Neurofilament heavy polypeptide (BV898_06842), Hypsibius exemplaris [A0A1W0WVI5]

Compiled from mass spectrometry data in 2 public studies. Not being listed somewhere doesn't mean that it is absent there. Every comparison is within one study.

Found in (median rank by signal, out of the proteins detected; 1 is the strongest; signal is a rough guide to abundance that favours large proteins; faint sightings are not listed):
whole body; rank 72 of 2000 (1 study)
whole organism; rank 180 of 2700 (1 study)

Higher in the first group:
500 Gy gamma irradiation with 18 h recovery vs untreated, in whole adult Hypsibius exemplaris tardigrades: 1.8× (n=3)